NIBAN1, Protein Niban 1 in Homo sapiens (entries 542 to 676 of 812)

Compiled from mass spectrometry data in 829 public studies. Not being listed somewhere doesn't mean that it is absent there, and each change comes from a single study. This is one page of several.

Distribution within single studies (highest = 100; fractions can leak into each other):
  OCI-AML5 cells 100, SKM-1 cells 90, SD-1 cells 81, U-937 cells 56, down to Mono-Mac-6 cells 3
  RPMI-7951 cells 100, SH-4 cells 73, A375 cells 57, SK-MEL-1 cells 56, down to SK-MEL-3 cells 2
  TALL-104 cells 100, COG-LL-394h cells 70, Kasumi-2 cells 55, COG-LL-356h cells 53, down to COG-LL-319h cells 8
  COR-L24 cells 100, KYSE-270 cells 19, SU.86.86 cells 17
  fractions of trophectoderm stem cells: extracellular vesicles 100, whole 8
  CAL-33 cells 100, SK-N-AS cells 39, HEK293T cells 13, Jurkat cells 6
  stromal vascular fraction 100, white adipose tissue 28
  RPE1 cells 100, HCT116 cells 45, HEK293T cells 11, U2OS cells 6
  SNU-387 cells 100, HLF cells 37, HLE cells 30, SNU-182 cells 3, down to HuH-1 cells 1
  LPS141 cells 100, A431 cells 59, K562 cells 42, BLM cells 38, down to SK-MEL-2 cells 10
  U266 cells extracellular vesicles 100, MM.1S cells extracellular vesicles 3, H929 cells extracellular vesicles 1
  SW1990 cells 100, HPAC cells 99, AsPC-1 cells 57, Panc 10.05 cells 48, down to PANC-1 cells 11
  LNCaP cells 100, HEK293 cells 22, GAMG cells 10, K562 cells 10, down to U2OS cells 2
  JHOC-5 cells 100, SK-OV-3 cells 76, CaOV3 cells 74, NIH:OVCAR-3 cells 42, down to ES-2 cells 13
  MOLM-16 cells 100, K562 cells 27, NOMO-1 cells 24
  fractions of aorta: anion exchange late peak 100, whole extract 66, heparin cation exchange peak 34

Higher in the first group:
  tunicamycin vs untreated, in parental cells — human A375 melanoma cells — 3.1× (n=3, technical repeats)
  vemurafenib (24 h) vs untreated — human A375 melanoma cells — 2.2× (n=3)
  BRAF-inhibitor-resistant A375R vs parental A375, both DMSO-treated — BRAF-inhibitor-resistant human A375R melanoma cells selected with PLX4032 vs human A375 melanoma cells — 2.6× (n=4)
  term vs second trimester gestation — extracellular vesicles isolated from human amniotic fluid — 2× (n=6)
  LPS (24 h) vs untreated — differentiated polarized monolayers of human ARPE-19 cells — 1.8× (n=3)
  osteogenic induction for 14 days vs growth medium (day 0), mock control cells — human ASC/TERT1 adipose-derived mesenchymal stem cells carrying an empty vector — 2.4× (n=3)
  osteogenic induction for 14 days vs growth medium (day 0), control shRNA cells — human ASC/TERT1 adipose-derived mesenchymal stem cells carrying a control shRNA vector — 3× (n=3)
  EBV infection (14 days) vs uninfected — primary B cells isolated from human peripheral blood and cultured — 2.5× (n=3)
  EBV infection (28 days) vs uninfected — primary B cells isolated from human peripheral blood and cultured — 3× (n=3)
  leukocyte adhesion deficiency vs healthy — purified blood neutrophil granulocytes from humans — 2× (n=3)
  7 days storage vs immediate processing, citrate tube — large extracellular vesicles isolated from blood plasma of healthy adults — 10× (n=3)
  BT-549 triple-negative breast cancer cells vs non-tumorigenic MCF-10A cells — human BT-549 breast cancer cells vs human MCF-10A breast epithelial cells — 14× (n=9)
  RS-35d (20 µM, 24 h) vs DMSO vehicle — human BxPC-3 pancreatic ductal adenocarcinoma cells — 3.5× (n=3)
  interferon gamma (600 ng/ml, 48 h) vs DMSO vehicle control — colorectal cancer patient-derived organoid cells expanded in culture — 5.4× (n=3)
  covalent PIN1 inhibitor CL41 vs DMSO — cultured human cells — 2.2× (n=2)
  covalent PIN1 inhibitor CL71 vs DMSO — cultured human cells — 1.6× (n=2)
  conversion into adipocyte-like cells vs non-converted fibroblasts — normal human dermal fibroblasts cultured in vitro — 1.7× (n=6)
  GC7 vs untreated — human DU145 prostate cancer cells — 2.1× (n=3)
  polychromatophilic stage vs late basophilic stage — FACS-sorted erythroid cells from in vitro differentiation of human CD34+ hematopoietic stem and progenitor cells — 2.4× (n=4)
  orthochromatic stage vs polychromatophilic stage — FACS-sorted erythroid cells from in vitro differentiation of human CD34+ hematopoietic stem and progenitor cells — 1.9× (n=4)
  YRDC knockdown vs control knockdown, both in high threonine medium — human GSC456 glioblastoma stem cells — 1.4× (n=4)
  auxin-induced UPF1 depletion (15 h) vs DMSO — human HCT116 cells with auxin-inducible degron-tagged UPF1 — 1.8× (n=5)
  auxin-induced UPF1 depletion (18 h) vs DMSO — human HCT116 cells with auxin-inducible degron-tagged UPF1 — 2.2× (n=5)
  auxin-induced UPF1 depletion (24 h) vs DMSO — human HCT116 cells with auxin-inducible degron-tagged UPF1 — 2.3× (n=4)
  HA-tagged Orf9b expression vs mock, in wild-type cells — human HEK293 cells grown on galactose medium — quantified only in WT Orf9b (n=4)
  COX6B1 knockout vs wild type — human HEK293 cells — 2.2× (n=3)
  ATP5F1B knockout vs wild type — human HEK293 cells — 2.6× (n=3)
  SDHA knockout vs control — human HEK293 cells — 2× (n=3)
  doxycycline-induced AFG3L2 E408Q vs uninduced (DMSO) — human HEK cells with inducible His-tagged AFG3L2 — 1.6× (n=5)
  doxycycline-induced SPG7 E409Q vs uninduced (DMSO) — human HEK cells with inducible His-tagged SPG7 — 2× (n=5)
  chronic heat stress 39 °C for 4 days vs 37 °C, Hsp90α knockout — human HEK293T cells — 2× (n=3)
  14 days on 2D polystyrene vs day 0 — CD34-positive hematopoietic stem cells from mobilized peripheral blood of healthy donors, expanded in vitro — 2.2× (n=4)
  14 days on 3D PDMS scaffolds vs day 0 — CD34-positive hematopoietic stem cells from mobilized peripheral blood of healthy donors, expanded in vitro — 1.8× (n=4)
  HNF4A DNA-binding domain deletion vs wild type, at day 16 — immature hepatocytes (day 16 of differentiation) derived from human embryonic stem cells — quantified only in Day 16 DBD mutant (n=4)
  PHD2 and GSTP1 double knockout vs control — human HT29 colorectal cancer cells — 2.6× (n=3)
  10 µM DUBTAC A1 (48 h) vs DMSO — human Huh7 cells — 2.6× (n=3)
  serum starvation (0.01% FBS, 1 day) vs complete medium — proliferative early-passage human IMR90 lung fibroblasts — 4.2× (n=3)
  hydrogen peroxide (2 h, lysed 24 h later) vs untreated — proliferative early-passage human IMR90 lung fibroblasts — 1.5× (n=3)
  day 60 vs day 5 of maturation, wild type — human iPSC-derived cardiomyocytes — 44× (n=3)
  day 60 vs day 5 of maturation, cTnC D65A mutant — human iPSC-derived cardiomyocytes — 100× (n=3)
  iPSC-derived endothelial cells (day 21) vs undifferentiated iPSCs — human iPSC-derived endothelial cells vs human induced pluripotent stem cells — 3.3× (n=3)
  day 17 of differentiation vs day 0 — human induced pluripotent stem cells differentiated into keratinocytes in culture — 1.7× (n=5)
  IFNγ plus LPS (48 h) vs untreated — macrophages differentiated from human induced pluripotent stem cells — 2.3× (n=3)
  IFNγ plus LPS vs IL-4 (48 h) — macrophages differentiated from human induced pluripotent stem cells — 2.3× (n=3)
  CTL019 CAR-T cells (3 days) vs no CAR-T cells, non-targeting control — human JeKo-1 mantle cell lymphoma cells with CRISPR activation — 2.7× (n=3)
  chronic BRAF-inhibitor resistant vs parental, both DMSO-treated — human K029A melanoma cells — 11× (n=3)
  PMA vs untreated, in SNORD127-inactivated cells — human K562 cells with SNORD127 gene inactivated — 1.5× (n=3)
  PMA vs untreated, in SNORD91A-inactivated cells — human K562 cells with SNORD91A gene inactivated — 1.7× (n=4)
  MYLIP knockdown vs non-targeting control — lysosomes isolated by Lyso-IP from human K562 CRISPRi cells (total lysosomal extract) — 1.6× (n=3)
  TNF (24 h) vs untreated — cultured human lung microvascular endothelial cells — 2.1× (n=3)
  classical Hodgkin lymphoma cells vs germinal centre B cells — laser-microdissected cells from FFPE lymph node tissue of a patient with composite lymphoma — 3.6× (n=4, technical repeats)
  TR-57 (150 nM, 48 h) vs DMSO vehicle — human MDA-MB-231 triple-negative breast cancer cells — 5.2× (n=11)
  MDA-MB-231 triple-negative breast cancer cells vs non-tumorigenic MCF-10A cells — human MDA-MB-231 breast cancer cells vs human MCF-10A breast epithelial cells — 17× (n=9)
  JPH203 vs untreated — human MIA PaCa-2 pancreatic cancer cells — 1.8× (n=3)
  M1 polarization (LPS + IFN-gamma) vs M2 polarization (IL-4 + IL-13) — in vitro polarized macrophages derived from blood monocytes of healthy donors — 3.9× (n=3)
  day 10 vs day 1 of differentiation, without IGF1 — primary human myotubes differentiated in culture from skeletal muscle myoblasts in serum-free medium — 2.4× (n=4)
  day 10 vs day 1 of differentiation, with IGF1 — primary human myotubes differentiated in culture from skeletal muscle myoblasts in serum-free medium — 3.6× (n=4)
  IFN-γ (48 h) vs no IFN-γ, both with negative control siRNA — human NCI-H1944 lung adenocarcinoma cells — 1.7× (n=3)
  IFN-γ (48 h) vs no IFN-γ, both with PTP4A1 siRNA — human NCI-H1944 lung adenocarcinoma cells — 1.9× (n=3)
  HPV8 E7 expression vs empty vector — human N/TERT keratinocytes grown on fibronectin-coated dishes for 96 h — 1.6× (n=6)
  ALAS1 sgRNA vs scrambled sgRNA, 6 days after doxycycline — human OCI-AML3 acute myeloid leukemia cells with doxycycline-induced sgRNA expression — 1.5× (n=4)
  EZH2 inhibitor vs DMSO — human OCI-Ly8 diffuse large B cell lymphoma cells — 1.8× (n=4)
  DOT1L inhibitor plus EZH2 inhibitor vs DMSO — human OCI-Ly8 diffuse large B cell lymphoma cells — 1.7× (n=4)
  radioresistant OE33R vs parental radiosensitive OE33P — human OE33 oesophageal adenocarcinoma cells — 2.5× (n=4)
  doxycycline-induced CDS2 knockout vs DMSO vehicle — human OMM2.5 uveal melanoma cells expressing Cas9 with a doxycycline-inducible CDS2 sgRNA — 1.6× (n=3)
  RMC-7977 (168 h) vs DMSO — human PANC-1 pancreatic cancer cells — 4.6× (n=3)
  JWJ-01-306 (3 days) vs DMSO — human pancreatic ductal adenocarcinoma cells — 1.8× (n=3)
  sotorasib plus JWJ-01-306 vs sotorasib alone (3 days) — human pancreatic ductal adenocarcinoma cells — 2× (n=3)
  JWJ-01-306 (5 days) vs DMSO — human pancreatic ductal adenocarcinoma cells — 4.9× (n=3)
  sotorasib plus JWJ-01-306 vs sotorasib alone (5 days) — human pancreatic ductal adenocarcinoma cells — 2.9× (n=3)
  500 nM brequinar (7 days) vs DMSO — human PaTu-8902 pancreatic cancer cells — 1.4× (n=3)
  5 uM brequinar (7 days) vs DMSO — human PaTu-8902 pancreatic cancer cells — 1.7× (n=3)
  long-term zinc treatment vs untreated — human PC-3 prostate cancer cells — 4.3× (n=3)
  compound T (48 h) vs DMSO — human PC3 cells — 2.4× (n=3)
  β-boswellic acid (50 µM, 48 h) vs untreated — human PC-3 prostate cancer cells — 2.1× (n=3)
  ZNF217 knockout vs wild type — human RC-K8 lymphoma cell clones — 1.5× (n=4)
  doxycycline-induced EWSR1-FLI1 knockdown vs untreated — human RD-ES Ewing sarcoma cells with doxycycline-inducible EWSR1-FLI1 shRNA — 1.7× (n=3)
  enlarged cells vs contact-inhibited cells, both in palbociclib for 6 days — human RPE1 cells arrested in G1 with palbociclib — 1.8× (n=3)
  FLCN knockout vs FLCN wild-type — human RPTEC/TERT1 renal proximal tubular epithelial cells — 2.6× (n=3)
  10 µM TBBPA vs DMSO (8 days) — in vitro differentiated human SGBS adipocytes — 5.5× (n=4)
  10 µM TCBPA vs DMSO (8 days) — in vitro differentiated human SGBS adipocytes — 5.3× (n=4)
  BCH-HSP-C01 vs DMSO vehicle, in AP4B1 wild type cells — retinoic acid-differentiated human SH-SY5Y neuroblastoma cells — 1.6× (n=6)
  BCH-HSP-C01 vs DMSO vehicle, in AP4B1 knockout cells — retinoic acid-differentiated human SH-SY5Y neuroblastoma cells — 1.6× (n=6)
  FT671 vs DMSO, undifferentiated — human SH-SY5Y neuroblastoma cells — 3.8× (n=3)
  retinoic acid then retinoic acid plus TPA in 10% FBS for 6 days vs undifferentiated — human SH-SY5Y neuroblastoma cells — 2.5× (n=3)
  periprosthetic joint infection vs non-infectious arthroplasty failure — sonicate fluid from arthroplasty components removed at revision surgery from people — 2× (n=24)
  acidic pH 6.4 vs pH 7.4, both in hypoxia — human SW1222 colorectal cancer cells — 1.9× (n=3)
  TNF plus cycloheximide (4 h) vs before treatment — culture supernatant of human THP-1 cells — 3.7× (n=4)
  M1 polarisation (IFN-γ and LPS) vs unpolarised M0 — serum-free conditioned medium from PMA-differentiated human THP-1 macrophages — 1.7× (n=3)
  LPS + IFNγ (48 h) vs PBS control — PMA-differentiated human THP-1 macrophages — 3.5× (n=4)
  DON plus prostratin vs untreated — human U1 promonocytic cells latently infected with HIV-1 — 1.3× (n=3)
  temozolomide for 3 days vs untreated — human U251 glioblastoma cells under continuous temozolomide treatment — 1.8× (n=5)
  U266 EVs vs MM.1s EVs — extracellular vesicles from human U266 multiple myeloma cells vs extracellular vesicles from human MM.1s multiple myeloma cells — 22× (n=3)
  1 mM glyoxal (48 h) vs untreated — primary human umbilical vein endothelial cells (HUVEC) — 5.8× (n=4)
  1 mM glyoxal (48 h) vs untreated — primary human umbilical vein endothelial cells (HUVEC) cultured in vitro — 3.6× (n=4)
  1 nM R1881 for 28 h vs DMSO — human VCaP prostate cancer cells after 2 days in hormone-deprived medium — 2.1× (n=3)

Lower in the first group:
  thalidomide-degrader-resistant vs parental — human A1847 ovarian cancer cells — 1.9× (n=4)
  bleomycin (60 ug/mL, 72 h) vs DMSO control — human A549 lung adenocarcinoma cells — 1.6× (n=5)
  adrenocortical tumour vs normal adrenal tissue — adrenal gland tissue from children — 2× (n=32)
  EBV infection (2 days) vs uninfected — primary B cells isolated from human peripheral blood and cultured — 1.5× (n=3)
  adipogenic differentiation (14 days) vs undifferentiated — human bone marrow-derived mesenchymal stromal cells expanded in culture — 5.4× (n=5)
  ERRα shRNA knockdown vs control shRNA — human Caki-1 clear cell renal carcinoma cells — 1.9× (n=3)
  colon tumour vs non-tumour mucosa — extracellular vesicles isolated from the interstitium of human colon tissue — 2.7× (n=10)
  primary colorectal cancer tumour vs normal colon tissue — formalin-fixed paraffin-embedded tissue from colorectal cancer patients — 1.8× (n=16)
  colorectal cancer tumor vs adjacent normal tissue — colon tissue from colorectal cancer patients — 3.6× (n=45)
  colorectal adenocarcinoma vs matched benign colonic mucosa — colorectal adenocarcinoma tissue of colorectal cancer patients vs colonic mucosa of colorectal cancer patients — 1.9× (n=15)
  cortical organoids (IDMA medium) vs undifferentiated iPSCs — 10-week cortical organoids differentiated from human induced pluripotent stem cells vs human induced pluripotent stem cells (UCLiOO017-A-1 line) — quantified only in iPSC (n=3)
  rosiglitazone vs solvent control — adipocytes differentiated in culture from stromal vascular fraction cells of human subcutaneous adipose tissue — 2.8× (n=7)
  embryoid bodies vs iPSCs — embryoid bodies differentiated from human hi12 iPSCs vs human hi12 induced pluripotent stem cells — 2× (n=3)
  doxycycline-induced EWSR1-FLI1 knockdown vs untreated — human EW-22 Ewing sarcoma cells with doxycycline-inducible EWSR1-FLI1 shRNA — 1.9× (n=3)
  neoplastic parenchyma vs histologically healthy acinar parenchyma — microdissected parenchymal regions of pancreas from pancreatic ductal adenocarcinoma patients — 7.4× (n=9)
  E326K GCase overexpression vs empty vector — human Flp-In T-REx HEK293 cells inducibly expressing V5-FLAG-tagged GCase or empty vector — 1.4× (n=2)
  HCMV infection (72 h) vs mock, in wild-type cells — human HFF-1 foreskin fibroblasts — 1.9× (n=4)
  CD44 siRNA knockdown vs control — human Hs578T breast cancer cells — 1.5× (n=3)
  ionizing radiation-induced senescence vs proliferating cells — human hTERT RPE-1 retinal pigment epithelial cells — 4× (n=4)
  Inflachromene (5 days) vs untreated — proliferative early-passage human IMR90 lung fibroblasts — 2.2× (n=3)
  Ngn2-induced neurons (18 days) vs hiPSCs — human hiPSC-derived Ngn2-induced neurons vs human hiPSCs — 3.5× (n=2)
  day 1 vs day 0 of neuronal differentiation — H9 human embryonic stem cells differentiating into induced neurons by NGN2 induction — 1.7× (n=2)